# Gallus gallus Uncharacterized protein (KRAS)

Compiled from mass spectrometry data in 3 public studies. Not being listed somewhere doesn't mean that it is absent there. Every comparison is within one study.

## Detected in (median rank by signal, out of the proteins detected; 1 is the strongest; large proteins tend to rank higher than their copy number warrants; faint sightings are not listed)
• brain: #480 of 6300 (1 study)

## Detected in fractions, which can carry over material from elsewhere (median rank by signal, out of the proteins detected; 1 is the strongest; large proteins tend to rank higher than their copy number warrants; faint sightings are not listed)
• pectoralis major muscle, sarcoplasmic reticulum: #440 of 1700 (1 study)

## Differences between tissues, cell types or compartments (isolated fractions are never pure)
• Gallus gallus embryo cells | migrasomes (collagen) vs cell body | 2.4-fold higher (n=3)
• Gallus gallus embryo cells | migrasomes (trypsin) vs cell body | 2.1-fold higher (n=2)